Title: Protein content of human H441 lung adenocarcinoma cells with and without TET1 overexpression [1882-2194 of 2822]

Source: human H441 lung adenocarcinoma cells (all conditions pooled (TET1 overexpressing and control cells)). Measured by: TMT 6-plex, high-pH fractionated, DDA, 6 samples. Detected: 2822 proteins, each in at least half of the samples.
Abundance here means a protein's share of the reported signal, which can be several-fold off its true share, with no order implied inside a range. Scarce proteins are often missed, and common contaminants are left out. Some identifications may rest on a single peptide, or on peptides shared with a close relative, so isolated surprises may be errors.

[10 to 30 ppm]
AATF [Q9NY61]
ACBD5 [Q5T8D3]
ACOT2 [P49753]
ADGB [Q8N7X0]
ADRM1 [Q16186]
ALKBH5 [Q6P6C2]
APEH [P13798]
APOBEC3A [P31941]
ARFIP1 [P53367]
ARPC1A [Q92747]
ATP5MF [P56134]
ATP6V1B2 [P21281]
BCL2L13 [Q9BXK5]
BCL7B [Q9BQE9]
BCL9L [Q86UU0]
BNIP1 [Q12981]
C1orf122 [Q6ZSJ8]
CAD [P27708]
CAPZA1 [P52907]
CARS2 [Q9HA77]
CD59 [P13987]
CDK1 [P06493]
CDK12 [Q9NYV4]
CHCHD5 [Q9BSY4]
CLIP1 [P30622]
CLUH [O75153]
CMBL [Q96DG6]
COPS4 [Q9BT78]
CSNK1G2 [P78368]
CSTF1 [Q05048]
CTPS1 [P17812]
DAP [P51397]
DCTPP1 [Q9H773]
DDX24 [Q9GZR7]
DNM1L [O00429]
DYNC1LI2 [O43237]
EIF2B5 [Q13144]
EIF4H [Q15056]
ENAH [Q8N8S7]
ESF1 [Q9H501]
ETHE1 [O95571]
EXOSC9 [Q06265]
FIP1L1 [Q6UN15]
FKBP5 [Q13451]
FNDC3B [Q53EP0]
FRK [P42685]
GBF1 [Q92538]
GCC1 [Q96CN9]
GCDH [Q92947]
GOLGA3 [Q08378]
GOLIM4 [O00461]
GPS2 [Q13227]
GSTP1 [P09211]
GYG1 [P46976]
HSPA4L [O95757]
HUWE1 [Q7Z6Z7]
IDH3G [P51553]
IFI35 [P80217]
KDM2A [Q9Y2K7]
KLC1 [Q07866]
KRR1 [Q13601]
MBOAT7 [Q96N66]
MEAF6 [Q9HAF1]
MED29 [Q9NX70]
MELTF [P08582]
MLPH [Q9BV36]
MPST [P25325]
MRE11 [P49959]
MRPL10 [Q7Z7H8]
MRPL43 [Q8N983]
MRPL44 [Q9H9J2]
MRPS9 [P82933]
MT-ATP6 [P00846]
MTCH1 [Q9NZJ7]
MYH14 [Q7Z406]
MYO5B [Q9ULV0]
NANS [Q9NR45]
NCAPG2 [Q86XI2]
NDRG1 [Q92597]
NDUFA5 [Q16718]
NDUFS8 [O00217]
NELFB [Q8WX92]
NLN [Q9BYT8]
NMT1 [P30419]
NOL11 [Q9H8H0]
NOL8 [Q76FK4]
NUBPL [Q8TB37]
NUFIP2 [Q7Z417]
NUP107 [P57740]
NUP133 [Q8WUM0]
NUP62 [P37198]
NXF1 [Q9UBU9]
ODR4 [Q5SWX8]
PACS1 [Q6VY07]
PAM [P19021]
PARP4 [Q9UKK3]
PAXX [Q9BUH6]
PDHX [O00330]
PLEKHA5 [Q9HAU0]
PNO1 [Q9NRX1]
POFUT1 [Q9H488]
POLR2H [P52434]
PPIH [O43447]
PPME1 [Q9Y570]
PPP1R12A [O14974]
PPP4C [P60510]
PPWD1 [Q96BP3]
PQBP1 [O60828]
PSMB8 [P28062]
PTCD1 [O75127]
PUS7 [Q96PZ0]
RAB5A [P20339]
RAD50 [Q92878]
RBBP7 [Q16576]
RBMXL1 [Q96E39]
RCC2 [Q9P258]
RETREG3 [Q86VR2]
RFC4 [P35249]
RIF1 [Q5UIP0]
RNF185 [Q96GF1]
RO60 [P10155]
RPA1 [P27694]
RPRD1B [Q9NQG5]
RPS5 [P46782]
RRAGB [Q5VZM2]
RRP9 [O43818]
SCAF4 [O95104]
SEC24B [O95487]
SEC62 [Q99442]
SKIC8 [Q9GZS3]
SLC35F2 [Q8IXU6]
SLC43A3 [Q8NBI5]
SMARCAD1 [Q9H4L7]
SMPD4 [Q9NXE4]
SNW1 [Q13573]
SNX1 [Q13596]
SNX12 [Q9UMY4]
SNX6 [Q9UNH7]
SP110 [Q9HB58]
SPOUT1 [Q5T280]
SPRYD4 [Q8WW59]
SRP68 [Q9UHB9]
SRSF5 [Q13243]
STEAP4 [Q687X5]
STK10 [O94804]
STUB1 [Q9UNE7]
STX10 [O60499]
STX4 [Q12846]
SUMO1 [P63165]
SYTL1 [Q8IYJ3]
TAF10 [Q12962]
TMEM192 [Q8IY95]
TMTC3 [Q6ZXV5]
TMUB1 [Q9BVT8]
TMX3 [Q96JJ7]
TOMM6 [Q96B49]
TP53I11 [O14683]
TP53I3 [Q53FA7]
TRA2A [Q13595]
TRIP13 [Q15645]
TSN [Q15631]
TSNAX [Q99598]
TVP23B [Q9NYZ1]
TXNDC12 [O95881]
UBA2 [Q9UBT2]
UHRF1 [Q96T88]
UTP4 [Q969X6]
VIRMA [Q69YN4]
VWA8 [A3KMH1]
WASF2 [Q9Y6W5]
WDR3 [Q9UNX4]
WIPF2 [Q8TF74]
XRN2 [Q9H0D6]
YAF2 [Q8IY57]
ZC3H13 [Q5T200]
ZNF207 [O43670]
ZNRD2 [O60232]

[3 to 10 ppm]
ABHD16A [O95870]
ACO1 [P21399]
ACSF2 [Q96CM8]
ADSS2 [P30520]
ATL2 [Q8NHH9]
BCAT2 [O15382]
BNIP3 [Q12983]
BRMS1L [Q5PSV4]
C19orf25 [Q9UFG5]
C1QBP [Q07021]
CCNB1 [P14635]
CCS [O14618]
CDCP1 [Q9H5V8]
CHCHD4 [Q8N4Q1]
CIB1 [Q99828]
COG8 [Q96MW5]
CRKL [P46109]
DAD1 [P61803]
DAXX [Q9UER7]
DCAF13 [Q9NV06]
DDX54 [Q8TDD1]
DMAP1 [Q9NPF5]
DR1 [Q01658]
DRG1 [Q9Y295]
EHHADH [Q08426]
EIPR1 [Q53HC9]
EMC4 [Q5J8M3]
EMC6 [Q9BV81]
ERBIN [Q96RT1]
ERMP1 [Q7Z2K6]
EXOC7 [Q9UPT5]
FAH [P16930]
FAM210A [Q96ND0]
FOXP1 [Q9H334]
FRG1 [Q14331]
FSCN1 [Q16658]
GHITM [Q9H3K2]
GPATCH4 [Q5T3I0]
GPX8 [Q8TED1]
GRSF1 [Q12849]
HELZ2 [Q9BYK8]
HIBADH [P31937]
HSDL1 [Q3SXM5]
IDS [P22304]
ILVBL [A1L0T0]
IPO4 [Q8TEX9]
ITM2B [Q9Y287]
IVL [P07476]
KDM3B [Q7LBC6]
KPNA1 [P52294]
L3MBTL3 [Q96JM7]
LARS1 [Q9P2J5]
LDAH [Q9H6V9]
MAT2B [Q9NZL9]
MFSD1 [Q9H3U5]
MICU1 [Q9BPX6]
MORF4L2 [Q15014]
MOV10 [Q9HCE1]
MRM3 [Q9HC36]
MRPL21 [Q7Z2W9]
MRPS18B [Q9Y676]
MRPS34 [P82930]
MTA1 [Q13330]
MTPN [P58546]
MTX1 [Q13505]
MYDGF [Q969H8]
NAPRT [Q6XQN6]
NCAPD2 [Q15021]
NCKAP1 [Q9Y2A7]
NDUFC2 [O95298]
NEDD4L [Q96PU5]
NELFE [P18615]
NFYB [P25208]
NHERF1 [O14745]
NME1 [P15531]
NSUN4 [Q96CB9]
NUP37 [Q8NFH4]
OGFR [Q9NZT2]
OSMR [Q99650]
PAK1 [Q13153]
PALM2AKAP2 [Q9Y2D5]
PARP9 [Q8IXQ6]
PCYT1A [P49585]
PDXDC1 [Q6P996]
PDZD11 [Q5EBL8]
PEA15 [Q15121]
PFAS [O15067]
PFKL [P17858]
PIP4P1 [Q86T03]
PMPCA [Q10713]
POLR1A [O95602]
POLR1G [O15446]
PPAT [Q06203]
PPP1R10 [Q96QC0]
PPP1R7 [Q15435]
PPP1R9A [Q9ULJ8]
PRKRA [O75569]
PRRC2B [Q5JSZ5]
PUS1 [Q9Y606]
RAB13 [P51153]
RBM19 [Q9Y4C8]
RBM5 [P52756]
RPA3 [P35244]
RRAGC [Q9HB90]
RRM2 [P31350]
SCAMP4 [Q969E2]
SEPTIN11 [Q9NVA2]
SHTN1 [A0MZ66]
SIN3A [Q96ST3]
SLC39A7 [Q92504]
SLC4A2 [P04920]
SLC7A1 [P30825]
SMN1 [Q16637]
SPTB [P11277]
SRSF4 [Q08170]
STXBP2 [Q15833]
TIPRL [O75663]
TJAP1 [Q5JTD0]
TMEM41A [Q96HV5]
TNPO2 [O14787]
TOR1AIP2 [Q8NFQ8]
TPM2 [P07951]
TRIO [O75962]
TRMT112 [Q9UI30]
TSC22D2 [O75157]
TWSG1 [Q9GZX9]
TYMP [P19971]
VKORC1L1 [Q8N0U8]
VMA12 [Q8N511]
VPS28 [Q9UK41]
VPS4B [O75351]
WTAP [Q15007]
YKT6 [O15498]
YME1L1 [Q96TA2]
YY2 [O15391]
ZW10 [O43264]